Title: Large ribosomal subunit protein eL14 (JEQ12_008214) in Ovis aries [A0A836CSP5]

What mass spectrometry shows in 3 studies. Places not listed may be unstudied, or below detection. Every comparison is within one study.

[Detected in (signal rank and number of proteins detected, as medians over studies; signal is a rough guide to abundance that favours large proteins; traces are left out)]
* liver [#1000 of 4800 (1 study)]
* lymphatic muscle cells [#440 of 770 (1 study)]

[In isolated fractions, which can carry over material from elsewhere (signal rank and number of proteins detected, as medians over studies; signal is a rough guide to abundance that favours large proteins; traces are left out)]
* amniotic epithelial cells, culture medium [#400 of 2400 (1 study)]